PMP2 (Myelin P2 protein) in Macaca mulatta [A0A1D5RDW1]

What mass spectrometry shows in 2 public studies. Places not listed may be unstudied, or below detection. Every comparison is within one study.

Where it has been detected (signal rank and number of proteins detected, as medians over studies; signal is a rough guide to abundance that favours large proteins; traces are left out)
• thyroid gland; #130 of 5000 (1 study)
• thymus; #160 of 6800 (1 study)
• facial skin; #280 of 3400 (1 study)
• carotid artery; #440 of 4500 (1 study)
• femoral artery; #500 of 3500 (1 study)
• hypothalamus; #930 of 6100 (1 study)
• femoral vein; #940 of 3300 (1 study)
• primary visual cortex; #690 of 1200 (1 study)
• dorsolateral prefrontal cortex; #710 of 1100 (1 study)
• hippocampus; #3500 of 5800 (1 study)
• superior temporal gyrus; #3600 of 6000 (1 study)
• supramarginal gyrus; #4100 of 6200 (1 study)